**CHLRE_03g143887v5 (arginine--tRNA ligase) in Chlamydomonas reinhardtii**

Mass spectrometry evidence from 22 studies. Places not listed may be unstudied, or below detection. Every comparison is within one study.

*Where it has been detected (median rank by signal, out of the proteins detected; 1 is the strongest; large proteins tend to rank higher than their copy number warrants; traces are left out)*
cultured cells — no. 500 of 2600 (19 studies, middle half 380 to 620)

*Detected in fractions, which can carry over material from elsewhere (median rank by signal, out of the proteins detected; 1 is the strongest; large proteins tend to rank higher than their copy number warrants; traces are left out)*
cilia — no. 200 of 1100 (1 study)
cultured cells, membranes — no. 320 of 1800 (1 study)
cultured cells, thylakoids — no. 580 of 2200 (1 study)